Cricetulus griseus I79_011700 – ATP-citrate synthase [G3HLV6]

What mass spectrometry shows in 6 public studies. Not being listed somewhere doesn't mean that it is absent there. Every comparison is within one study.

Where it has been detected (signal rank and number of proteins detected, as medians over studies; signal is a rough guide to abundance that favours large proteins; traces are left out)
  CHO-K1 cells  #270 of 3700 (4 studies, 160 to 600)
  CHO-K1GS cells  #1100 of 4700 (1 study)

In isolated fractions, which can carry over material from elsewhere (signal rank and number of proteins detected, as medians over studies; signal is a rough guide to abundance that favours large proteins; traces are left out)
  CHO cells, subcellular fractions pooled  #330 of 4600 (1 study)
  CHO cells, culture medium  #300 of 1400 (1 study)